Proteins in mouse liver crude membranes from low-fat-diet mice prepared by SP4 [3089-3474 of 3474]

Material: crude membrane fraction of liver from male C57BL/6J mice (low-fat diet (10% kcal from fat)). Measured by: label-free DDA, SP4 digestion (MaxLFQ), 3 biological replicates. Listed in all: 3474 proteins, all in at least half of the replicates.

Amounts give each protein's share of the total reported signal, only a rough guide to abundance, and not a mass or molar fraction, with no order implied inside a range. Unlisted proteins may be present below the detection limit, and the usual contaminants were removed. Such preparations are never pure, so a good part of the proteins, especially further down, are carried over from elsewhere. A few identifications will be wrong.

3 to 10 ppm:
Aladin (Aaas) [P58742]; Phospholipid-transporting ATPase ABCA1 (Abca1) [P41233]; 1-acylglycerol-3-phosphate O-acyltransferase ABHD5 (Abhd5) [Q9DBL9]; Acyl-coenzyme A amino acid N-acyltransferase 2 (Acnat2) [Q8BGG9]; Fatty acid CoA ligase Acsl3 (Acsl3) [Q9CZW4]; Adenosine deaminase (Ada) [P03958]; Alpha-adducin (Add1) [Q9QYC0]; AFG1-like ATPase (Afg1l) [Q3V384]; Afamin (Afm) [O89020]; Angiotensinogen (Agt) [P11859]; AH receptor-interacting protein (Aip) [O08915]; Alpha-amylase 1 (Amy1) [P00687]; Ankyrin-3 (Ank3) [G5E8K5]; Amine oxidase [copper-containing] 3 (Aoc3) [O70423]; Apolipoprotein M (Apom) [Q9Z1R3]; ADP-ribosylation factor GTPase-activating protein 3 (Arfgap3) [Q9D8S3]; Rho guanine nucleotide exchange factor 1 (Arhgef1) [Q61210]; E3 ubiquitin-protein ligase ARIH2 (Arih2) [Q9Z1K6].
Armadillo repeat-containing protein 10 (Armc10) [Q9D0L7]; Arylsulfatase A (Arsa) [P50428]; Aspartoacylase (Aspa) [Q8R3P0]; Isoaspartyl peptidase/L-asparaginase (Asrgl1) [Q8C0M9]; Autophagy-related protein 9A (Atg9a) [Q68FE2]; Plasma membrane calcium-transporting ATPase 4 (Atp2b4) [Q6Q477]; V-type proton ATPase subunit F (Atp6v1f) [Q9D1K2]; Copper-transporting ATPase 2 (Atp7b) [Q64446]; Beta-1,4-galactosyltransferase 1 (B4galt1) [P15535]; Brain acid soluble protein 1 (Basp1) [Q91XV3]; BRCA2 and CDKN1A-interacting protein (Bccip) [Q9CWI3]; Bcl-2-like protein 1 (Bcl2l1) [Q64373]; Biogenesis of lysosome-related organelles complex 1 subunit 2 (Bloc1s2) [Q9CWG9]; BRCA1-associated protein (Brap) [Q99MP8]; Protein BRICK1 (Brk1) [Q91VR8]; Phospholipid transfer protein C2CD2L (C2cd2l) [Q80X80]; C4b-binding protein (C4bpa) [P08607]; CD151 antigen (Cd151) [O35566].
Scavenger receptor cysteine-rich type 1 protein M130 (Cd163) [Q2VLH6]; CD5 antigen-like (Cd5l) [Q9QWK4]; Cadherin-13 (Cdh13) [Q9WTR5]; CDP-diacylglycerol--inositol 3-phosphatidyltransferase (Cdipt) [Q8VDP6]; Cyclin-dependent kinase 6 (Cdk6) [Q64261]; CCAAT/enhancer-binding protein beta (Cebpb) [P28033]; Charged multivesicular body protein 1a (Chmp1a) [Q921W0]; Charged multivesicular body protein 6 (Chmp6) [P0C0A3]; Probable cytosolic iron-sulfur protein assembly protein CIAO1 (Ciao1) [Q99KN2]; Cytosolic iron-sulfur assembly component 2B (Ciao2b) [Q9D187]; Lipid transferase CIDEB (Cideb) [O70303]; H(+)/Cl(-) exchange transporter 3 (Clcn3) [P51791]; H(+)/Cl(-) exchange transporter 5 (Clcn5) [Q9WVD4]; C-type lectin domain family 2 member D (Clec2d) [Q91V08]; COX assembly mitochondrial protein 2 homolog (Cmc2) [Q8K199]; UMP-CMP kinase 2, mitochondrial (Cmpk2) [Q3U5Q7]; Cap-specific mRNA (nucleoside-2'-O-)-methyltransferase 1 (Cmtr1) [Q9DBC3]; CCHC-type zinc finger nucleic acid binding protein (Cnbp) [P53996].
CCR4-NOT transcription complex subunit 1 (Cnot1) [Q6ZQ08]; Collagen alpha-1(I) chain (Col1a1) [P11087]; COMM domain-containing protein 1 (Commd1) [Q8K4M5]; COMM domain-containing protein 5 (Commd5) [Q8R395]; COP9 signalosome complex subunit 9 (Cops9) [Q3U898]; Cytochrome c oxidase copper chaperone (Cox17) [P56394]; Carnitine O-palmitoyltransferase 1, muscle isoform (Cpt1b) [Q924X2]; Adapter molecule crk (Crk) [Q64010]; Cleavage stimulation factor subunit 3 (Cstf3) [Q99LI7]; CBP80/20-dependent translation initiation factor (Ctif) [Q6PEE2]; Beta-catenin-like protein 1 (Ctnnbl1) [Q9CWL8]; Cullin-4B (Cul4b) [A2A432]; NADPH oxidase 2 (Cybb) [Q61093]; Cytoglobin (Cygb) [Q9CX80]; Dynactin subunit 3 (Dctn3) [Q9Z0Y1]; Probable ATP-dependent RNA helicase DDX46 (Ddx46) [Q569Z5]; DENN domain-containing protein 10 (Dennd10) [Q9D8N2]; DnaJ homolog subfamily B member 2 (Dnajb2) [Q9QYI5].
DnaJ homolog subfamily C member 1 (Dnajc1) [Q61712]; Dipeptidase 1 (Dpep1) [P31428]; Desmocollin-2 (Dsc2) [P55292]; Dystrobrevin beta (Dtnb) [O70585]; Cytoplasmic dynein 1 light intermediate chain 2 (Dync1li2) [Q6PDL0]; Dynein light chain Tctex-type 3 (Dynlt3) [P56387]; Dysferlin (Dysf) [Q9ESD7]; Nondiscriminating glutamyl-tRNA synthetase EARS2, mitochondrial (Ears2) [Q9CXJ1]; Elongation factor-like GTPase 1 (Efl1) [Q8C0D5]; Ephrin-B1 (Efnb1) [P52795]; EH domain-containing protein 2 (Ehd2) [Q8BH64]; EH domain-containing protein 4 (Ehd4) [Q9EQP2]; Interferon-induced, double-stranded RNA-activated protein kinase (Eif2ak2) [Q03963]; EMILIN-1 (Emilin1) [Q99K41]; Epidermal growth factor receptor substrate 15 (Eps15) [P42567]; Epidermal growth factor receptor substrate 15-like 1 (Eps15l1) [Q60902]; Endoplasmic reticulum-Golgi intermediate compartment protein 2 (Ergic2) [Q9CR89]; Endoplasmic reticulum lectin 1 (Erlec1) [Q8VEH8].
Erlin-1 (Erlin1) [Q91X78]; ERO1-like protein alpha (Ero1a) [Q8R180]; Exocyst complex component 4 (Exoc4) [O35382]; Exosome complex component RRP4 (Exosc2) [Q8VBV3]; Exosome complex component RRP46 (Exosc5) [Q9CRA8]; Exosome complex component MTR3 (Exosc6) [Q8BTW3]; Coagulation factor XIII B chain (F13b) [Q07968]; Fibrillin-1 (Fbn1) [Q61554]; F-box only protein 22 (Fbxo22) [Q78JE5]; L-fucose kinase (Fcsk) [Q7TMC8]; Fermitin family homolog 3 (Fermt3) [Q8K1B8]; Fibroblast growth factor 1 (Fgf1) [P61148]; FHF complex subunit HOOK interacting protein 2A (Fhip2a) [Q8CDM8]; Filamin-C (Flnc) [Q8VHX6]; Fragile X messenger ribonucleoprotein 1 (Fmr1) [P35922]; Cyclin-G-associated kinase (Gak) [Q99KY4]; N-acetylgalactosamine-6-sulfatase (Galns) [Q571E4]; Glutamine amidotransferase-like class 1 domain-containing protein 1 (Gatd1) [Q8BFQ8].
Gamma-glutamylcyclotransferase (Ggct) [Q9D7X8]; Glutathione hydrolase 5 proenzyme (Ggt5) [Q9Z2A9]; GH3 domain-containing protein (Ghdc) [Q99J23]; N-acetylglucosamine-6-sulfatase (Gns) [Q8BFR4]; Golgi phosphoprotein 3 (Golph3) [Q9CRA5]; Glycerol-3-phosphate acyltransferase 3 (Gpat3) [Q8C0N2]; Growth factor receptor-bound protein 14 (Grb14) [Q9JLM9]; Growth factor receptor-bound protein 7 (Grb7) [Q03160]; GTP-binding protein 1 (Gtpbp1) [O08582]; H-2 class II histocompatibility antigen, A-B alpha chain (H2-Aa) [P14434]; Holocytochrome c-type synthase (Hccs) [P53702]; Protein deacetylase HDAC6 (Hdac6) [Q9Z2V5]; Homocysteine-responsive endoplasmic reticulum-resident ubiquitin-like domain member 1 protein (Herpud1) [Q9JJK5]; Protein HEXIM1 (Hexim1) [Q8R409]; Hepatocyte growth factor-regulated tyrosine kinase substrate (Hgs) [Q99LI8]; Heat shock 70 kDa protein 14 (Hspa14) [Q99M31]; Interferon-induced helicase C domain-containing protein 1 (Ifih1) [Q8R5F7]; Cation-independent mannose-6-phosphate receptor (Igf2r) [Q07113].
Mitochondrial inner membrane protease subunit 2 (Immp2l) [Q8BPT6]; Inositol monophosphatase 2 (Impa2) [Q91UZ5]; Integrin alpha-3 (Itga3) [Q62470]; Integrin beta-3 (Itgb3) [O54890]; Inter-alpha-trypsin inhibitor heavy chain H3 (Itih3) [Q61704]; E3 ubiquitin-protein ligase KCMF1 (Kcmf1) [Q80UY2]; 3-ketodihydrosphingosine reductase (Kdsr) [Q6GV12]; Plasma kallikrein (Klkb1) [P26262]; Laminin subunit gamma-1 (Lamc1) [P02468]; Hormone-sensitive lipase (Lipe) [P54310]; Endoplasmic reticulum junction formation protein lunapark (Lnpk) [Q7TQ95]; Lysozyme C-2 (Lyz2) [P08905]; Ensconsin (Map7) [O88735]; Membrane-bound acylglycerophosphatidylinositol O-acyltransferase MBOAT7 (Mboat7) [Q8CHK3]; Cell surface glycoprotein MUC18 (Mcam) [Q8R2Y2]; MAPK regulated corepressor interacting protein 2 (Mcrip2) [Q9CQB2]; Hepatocyte growth factor receptor (Met) [P16056]; Mitochondrial fission factor (Mff) [Q6PCP5].
Myosin phosphatase Rho-interacting protein (Mprip) [P97434]; Large ribosomal subunit protein bL20m (Mrpl20) [Q9CQL4]; Large ribosomal subunit protein bL34m (Mrpl34) [Q99N91]; Mitochondrial ubiquitin ligase activator of NFKB 1 (Mul1) [Q8VCM5]; Diphosphomevalonate decarboxylase (Mvd) [Q99JF5]; Unconventional myosin-Ie (Myo1e) [E9Q634]; N-acetylated-alpha-linked acidic dipeptidase 2 (Naalad2) [Q9CZR2]; NEDD8-activating enzyme E1 regulatory subunit (Nae1) [Q8VBW6]; RNA cytidine acetyltransferase (Nat10) [Q8K224]; N-acetyltransferase 8 (Nat8) [Q9JIY7]; Glycylpeptide N-tetradecanoyltransferase 2 (Nmt2) [O70311]; Nucleoplasmin-3 (Npm3) [Q9CPP0]; Cytosolic purine 5'-nucleotidase (Nt5c2) [Q3V1L4]; NEDD8 ultimate buster 1 (Nub1) [P54729]; Mitochondrial coenzyme A diphosphatase NUDT8 (Nudt8) [Q9CR24]; Nucleoporin NUP35 (Nup35) [Q8R4R6]; Nuclear pore complex protein Nup98-Nup96 (Nup98) [Q6PFD9]; Mimecan (Ogn) [Q62000].
Optineurin (Optn) [Q8K3K8]; Alpha-1-acid glycoprotein 1 (Orm1) [Q60590]; Deubiquitinase OTUD6B (Otud6b) [Q8K2H2]; Oxidoreductase NAD-binding domain-containing protein 1 (Oxnad1) [Q8VE38]; Ig kappa chain V-V region HP R16.7 (P01644); Ig heavy chain V region 186-1 (P01753); Ig heavy chain V regions TEPC 15/S107/HPCM1/HPCM2/HPCM3 (P01787); Platelet-activating factor acetylhydrolase IB subunit alpha1 (Pafah1b3) [Q61205]; Polyadenylate-binding protein-interacting protein 1 (Paip1) [Q8VE62]; Polyadenylate-binding protein-interacting protein 2 (Paip2) [Q9D6V8]; Palmdelphin (Palmd) [Q9JHU2]; Pantothenate kinase 1 (Pank1) [Q8K4K6]; Programmed cell death protein 10 (Pdcd10) [Q8VE70]; Protein disulfide-isomerase A2 (Pdia2) [D3Z6P0]; Platelet endothelial cell adhesion molecule (Pecam1) [Q08481]; Protein pelota homolog (Pelo) [Q80X73]; Peroxisome assembly protein 26 (Pex26) [Q8BGI5]; Peroxisomal biogenesis factor 39 (Pex39) [Q9D727].
Phosphorylase b kinase regulatory subunit beta (Phkb) [Q7TSH2]; Phosphoethanolamine/phosphocholine phosphatase (Phospho1) [Q8R2H9]; Phosphoinositide 3-kinase adapter protein 1 (Pik3ap1) [Q9EQ32]; Type 1 phosphatidylinositol 4,5-bisphosphate 4-phosphatase (Pip4p1) [Q3TWL2]; 1-phosphatidylinositol 4,5-bisphosphate phosphodiesterase beta-3 (Plcb3) [P51432]; Phospholipid phosphatase 3 (Plpp3) [Q99JY8]; Plasmalemma vesicle-associated protein (Plvap) [Q91VC4]; Protein PML (Pml) [Q60953]; Bifunctional polynucleotide phosphatase/kinase (Pnkp) [Q9JLV6]; Pinin (Pnn) [O35691]; Patatin-like phospholipase domain-containing protein 6 (Pnpla6) [Q3TRM4]; DNA-directed RNA polymerase II subunit RPB3 (Polr2c) [P97760]; Liprin-beta-1 (Ppfibp1) [Q8C8U0]; Peptidyl-prolyl cis-trans isomerase H (Ppih) [Q9D868]; Protein phosphatase 1 regulatory subunit 12A (Ppp1r12a) [Q9DBR7]; Serine/threonine-protein phosphatase 2A 65 kDa regulatory subunit A beta isoform (Ppp2r1b) [Q7TNP2]; Serine/threonine-protein phosphatase 2A 56 kDa regulatory subunit epsilon isoform (Ppp2r5e) [Q61151]; Polyglutamine-binding protein 1 (Pqbp1) [Q91VJ5].
cAMP-dependent protein kinase catalytic subunit beta (Prkacb) [P68181]; Protein kinase C alpha type (Prkca) [P20444]; Protein arginine N-methyltransferase 5 (Prmt5) [Q8CIG8]; Serine/threonine-protein kinase PRP4 homolog (Prp4k) [Q61136]; Pre-mRNA-processing factor 40 homolog A (Prpf40a) [Q9R1C7]; 6-pyruvoyl tetrahydrobiopterin synthase (Pts) [Q9R1Z7]; Paxillin (Pxn) [Q8VI36]; Rab3 GTPase-activating protein catalytic subunit (Rab3gap1) [Q80UJ7]; Ras-related protein Rab-4A (Rab4a) [P56371]; Ras-related protein Rab-8B (Rab8b) [P61028]; Rab-like protein 3 (Rabl3) [Q9D4V7]; Ras-related C3 botulinum toxin substrate 2 (Rac2) [Q05144]; mRNA export factor (Rae1) [Q8C570]; Ran-binding protein 3 (Ranbp3) [Q9CT10]; Probable arginine--tRNA ligase, mitochondrial (Rars2) [Q3U186]; Retinol dehydrogenase 10 (Rdh10) [Q8VCH7]; Reticulophagy regulator 3 (Retreg3) [Q9CQV4]; Rho-related GTP-binding protein RhoC (Rhoc) [Q62159].
Rab-interacting lysosomal protein (Rilp) [Q5ND29]; E3 ubiquitin-protein ligase RMND5A (Rmnd5a) [Q80YQ8]; Ribonuclease 4 (Rnase4) [Q9JJH1]; Rho-associated protein kinase 1 (Rock1) [P70335]; Replication protein A 70 kDa DNA-binding subunit (Rpa1) [Q8VEE4]; RNA 3'-terminal phosphate cyclase (RtcA) [Q9D7H3]; Protein S100-A8 (S100a8) [P27005]; SAYSvFN domain-containing protein 1 (Saysd1) [Q8K190]; Selenoprotein S (Selenos) [Q9BCZ4]; Serine protease inhibitor A3N (Serpina3n) [Q91WP6]; Pigment epithelium-derived factor (Serpinf1) [P97298]; Solute carrier family 12 member 7 (Slc12a7) [Q9WVL3]; Sodium-dependent phosphate transport protein 3 (Slc17a2) [Q5SZA1]; Solute carrier family 23 member 1 (Slc23a1) [Q9Z2J0]; Mitochondrial outer membrane protein SLC25A46 (Slc25a46) [Q9CQS4]; Mitochondrial nicotinamide adenine dinucleotide transporter SLC25A51 (Slc25a51) [Q5HZI9]; Zinc transporter 7 (Slc30a7) [Q9JKN1]; Solute carrier organic anion transporter family member 1A4 (Slco1a4) [Q9EP96].
Solute carrier organic anion transporter family member 2A1 (Slco2a1) [Q9EPT5]; Stromal membrane-associated protein 1 (Smap1) [Q91VZ6]; SWI/SNF complex subunit SMARCC2 (Smarcc2) [Q6PDG5]; Vacuolar-sorting protein SNF8 (Snf8) [Q9CZ28]; SPRY domain-containing protein 7 (Spryd7) [Q3TFQ1]; Squalene monooxygenase (Sqle) [P52019]; Serine/arginine repetitive matrix protein 2 (Srrm2) [Q8BTI8]; Serine/arginine-rich splicing factor 10 (Srsf10) [Q9R0U0]; RNA polymerase II subunit A C-terminal domain phosphatase SSU72 (Ssu72) [Q9CY97]; Stabilin-1 (Stab1) [Q8R4Y4]; Cohesin subunit SA-2 (Stag2) [O35638]; Serine/threonine-protein kinase 38 (Stk38) [Q91VJ4]; E3 ubiquitin-protein ligase CHIP (Stub1) [Q9WUD1]; Formylglycine-generating enzyme (Sumf1) [Q8R0F3]; SUN domain-containing protein 2 (Sun2) [Q8BJS4]; FACT complex subunit SPT16 (Supt16h) [Q920B9]; Sushi domain-containing protein 2 (Susd2) [Q9DBX3]; Threonine--tRNA ligase 2, cytoplasmic (Tars3) [Q8BLY2].
Dimethyladenosine transferase 1, mitochondrial (Tfb1m) [Q8JZM0]; THO complex subunit 2 (Thoc2) [B1AZI6]; THO complex subunit 5 homolog (Thoc5) [Q8BKT7]; Thimet oligopeptidase (Thop1) [Q8C1A5]; Thiamine-triphosphatase (Thtpa) [Q8JZL3]; Mitochondrial import inner membrane translocase subunit Tim22 (Timm22) [Q9CQ85]; Complex I assembly factor TIMMDC1, mitochondrial (Timmdc1) [Q8BUY5]; Transmembrane emp24 domain-containing protein 1 (Tmed1) [Q3V009]; Transmembrane protease serine 6 (Tmprss6) [Q9DBI0]; 182 kDa tankyrase-1-binding protein (Tnks1bp1) [P58871]; Troponin I, slow skeletal muscle (Tnni1) [Q9WUZ5]; Transportin-3 (Tnpo3) [Q6P2B1]; Tensin-2 (Tns2) [Q8CGB6]; Mitochondrial import receptor subunit TOM34 (Tomm34) [Q9CYG7]; Two pore calcium channel protein 1 (Tpcn1) [Q9EQJ0]; EKC/KEOPS complex subunit Tprkb (Tprkb) [Q8QZZ7]; Trafficking protein particle complex subunit 11 (Trappc11) [B2RXC1]; Trafficking protein particle complex subunit 5 (Trappc5) [Q9CQA1].
Tripartite motif-containing protein 14 (Trim14) [Q8BVW3]; Tetraspanin-7 (Tspan7) [Q62283]; Thioredoxin domain-containing protein 9 (Txndc9) [Q9CQ79]; Ubiquitin-like modifier-activating enzyme 7 (Uba7) [Q9DBK7]; Ubiquitin-associated protein 2-like (Ubap2l) [Q80X50]; Ubiquitin-conjugating enzyme E2 G1 (Ube2g1) [P62254]; Ubiquitin-conjugating enzyme E2 H (Ube2h) [P62257]; NEDD8-conjugating enzyme Ubc12 (Ube2m) [P61082]; (E3-independent) E2 ubiquitin-conjugating enzyme UBE2O (Ube2o) [Q6ZPJ3]; Ubiquitin conjugation factor E4 A (Ube4a) [E9Q735]; Ubiquitin domain-containing protein UBFD1 (Ubfd1) [Q78JW9]; UBX domain-containing protein 6 (Ubxn6) [Q99PL6]; Uroporphyrinogen-III synthase (Uros) [P51163]; Vesicle transport protein USE1 (Use1) [Q9CQ56]; Ubiquitin carboxyl-terminal hydrolase 24 (Usp24) [B1AY13]; Vasodilator-stimulated phosphoprotein (Vasp) [P70460]; Prefoldin subunit 3 (Vbp1) [P61759]; von Willebrand factor (Vwf) [Q8CIZ8].
Actin-binding protein WASF2 (Wasf2) [Q8BH43]; WASH complex subunit 4 (Washc4) [Q3UMB9]; WASH complex subunit 5 (Washc5) [Q8C2E7]; WW domain-binding protein 11 (Wbp11) [Q923D5]; WD repeat-containing protein 82 (Wdr82) [Q8BFQ4]; X-ray repair cross-complementing protein 6 (Xrcc6) [P23475]; 5'-3' exoribonuclease 2 (Xrn2) [Q9DBR1]; Transcriptional coactivator YAP1 (Yap1) [P46938]; Protein YIPF6 (Yipf6) [Q8BR70]; YTH domain-containing family protein 2 (Ythdf2) [Q91YT7]; AN1-type zinc finger protein 6 (Zfand6) [Q9DCH6]; Zinc finger protein-like 1 (Zfpl1) [Q9DB43]; Zinc finger FYVE domain-containing protein 1 (Zfyve1) [Q810J8]; DBIRD complex subunit ZNF326 (Znf326) [O88291]; Zinc finger protein 706 (Znf706) [Q9D115].

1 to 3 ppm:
ATP-dependent translocase ABCB1 (Abcb1a) [P21447]; Acyl-coenzyme A thioesterase 9, mitochondrial (Acot9) [Q9R0X4]; Actin-related protein 10 (Actr10) [Q9QZB7]; 2-aminoethanethiol dioxygenase (Ado) [Q6PDY2]; A-kinase anchor protein 8 (Akap8) [Q9DBR0]; Sarcoplasmic/endoplasmic reticulum calcium ATPase regulator ARLN (Arln) [Q99M08]; Splicing regulator ARVCF (Arvcf) [P98203]; Arginyl-tRNA--protein transferase 1 (Ate1) [Q9Z2A5]; BAR/IMD domain-containing adapter protein 2 (Baiap2) [Q8BKX1]; Probable cysteine--tRNA ligase, mitochondrial (Cars2) [Q8BYM8]; Caspase-7 (Casp7) [P97864]; Coiled-coil domain-containing protein 90B, mitochondrial (Ccdc90b) [Q8C3X2]; CD2-associated protein (Cd2ap) [Q9JLQ0]; Cyclin-dependent kinase inhibitor 1B (Cdkn1b) [P46414]; Cingulin-like protein 1 (Cgnl1) [Q6AW69]; Cytoskeleton-associated protein 5 (Ckap5) [A2AGT5]; CCR4-NOT transcription complex subunit 9 (Cnot9) [Q9JKY0]; Collagen alpha-2(I) chain (Col1a2) [Q01149]; COMM domain-containing protein 8 (Commd8) [Q9CZG3].
Eukaryotic translation initiation factor 2D (Eif2d) [Q61211]; Exocyst complex component 1 (Exoc1) [Q8R3S6]; Ezrin (Ezr) [P26040]; Protein farnesyltransferase/geranylgeranyltransferase type-1 subunit alpha (Fnta) [Q61239]; Gamma-aminobutyric acid receptor-associated protein-like 2 (Gabarapl2) [P60521]; Ganglioside-induced differentiation-associated protein 2 (Gdap2) [Q9DBL2]; Integral membrane protein GPR180 (Gpr180) [Q8BPS4]; Protein Hook homolog 3 (Hook3) [Q8BUK6]; Heat shock protein beta-6 (Hspb6) [Q5EBG6]; Importin-9 (Ipo9) [Q91YE6]; Iron-sulfur cluster assembly 1 homolog, mitochondrial (Isca1) [Q9D924]; KN motif and ankyrin repeat domain-containing protein 2 (Kank2) [Q8BX02]; La-related protein 4B (Larp4b) [Q6A0A2]; Leucine-rich repeat-containing protein 40 (Lrrc40) [Q9CRC8]; PDZ domain-containing protein MAGIX (Magix) [Q4KL35]; Alpha-mannosidase 2C1 (Man2c1) [Q91W89]; Nuclear receptor coactivator 5 (Ncoa5) [Q91W39]; Sialidase-1 (Neu1) [O35657]; Nuclear pore complex protein Nup133 (Nup133) [Q8R0G9].
GPI-anchor transamidase component PIGT (Pigt) [Q8BXQ2]; GPI-anchor transamidase component PIGU (Pigu) [Q8K358]; Phosphatidylinositol 4-phosphate 3-kinase C2 domain-containing subunit alpha (Pik3c2a) [Q61194]; Phosphatidylinositol 5-phosphate 4-kinase type-2 alpha (Pip4k2a) [O70172]; Phosphatidylinositol 5-phosphate 4-kinase type-2 beta (Pip4k2b) [Q80XI4]; DNA-directed RNA polymerases I, II, and III subunit RPABC3 (Polr2h) [Q923G2]; Protein phosphatase 3 catalytic subunit alpha (Ppp3ca) [P63328]; Protein kinase C beta type (Prkcb) [P68404]; Prostaglandin reductase 1 (Ptgr1) [Q91YR9]; Ras-related protein Rab-43 (Rab43) [Q8CG50]; Ras-related protein Rab-4B (Rab4b) [Q91ZR1]; RNA-binding protein 15 (Rbm15) [Q0VBL3]; Pre-mRNA-splicing factor RBM22 (Rbm22) [Q8BHS3]; mRNA cap guanine-N(7) methyltransferase (Rnmt) [Q9D0L8]; Protein RUFY3 (Rufy3) [Q9D394]; Sec1 family domain-containing protein 2 (Scfd2) [Q8BTY8]; SHC-transforming protein 1 (Shc1) [P98083]; Solute carrier family 25 member 47 (Slc25a47) [Q6IS41]; Calcium/manganese antiporter SLC30A10 (Slc30a10) [Q3UVU3].
Signal transducer and activator of transcription 2 (Stat2) [Q9WVL2]; Serine/threonine-protein kinase 4 (Stk4) [Q9JI11]; Stathmin (Stmn1) [P54227]; Symplekin (Sympk) [Q80X82]; THO complex subunit 3 (Thoc3) [Q8VE80]; Transmembrane protein 176B (Tmem176b) [Q9R1Q6]; Protein O-mannosyl-transferase TMTC3 (Tmtc3) [Q8BRH0]; Thiosulfate sulfurtransferase/rhodanese-like domain-containing protein 3 (Tstd3) [Q9D0B5]; Terminal uridylyltransferase 7 (Tut7) [Q5BLK4]; Ubiquitin-like modifier-activating enzyme 6 (Uba6) [Q8C7R4]; Upstream-binding protein 1 (Ubp1) [Q811S7]; Uracil phosphoribosyltransferase homolog (Uprt) [B1AVZ0]; Ubiquinol-cytochrome c reductase complex assembly factor 2 (Uqcc2) [Q9CQY6]; Ubiquitin carboxyl-terminal hydrolase 39 (Usp39) [Q3TIX9]; Ubiquitin carboxyl-terminal hydrolase 47 (Usp47) [Q8BY87]; VPS35 endosomal protein-sorting factor-like (Vps35l) [Q8BWQ6]; WD repeat-containing protein 13 (Wdr13) [Q91V09]; Protein YIF1A (Yif1a) [Q91XB7]; Protein YIPF5 (Yipf5) [Q9EQQ2].
Protein yippee-like 5 (Ypel5) [P62700]; YTH domain-containing family protein 1 (Ythdf1) [P59326].

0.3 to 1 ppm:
Rho GTPase-activating protein 17 (Arhgap17) [Q3UIA2]; KN motif and ankyrin repeat domains 1 (Kank1) [E9Q238]; RAB11-binding protein RELCH (Relch) [Q148V7]; Transmembrane protein 143 (Tmem143) [Q8VD26].

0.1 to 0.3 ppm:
Trafficking protein particle complex subunit 6B (Trappc6b) [Q9D289].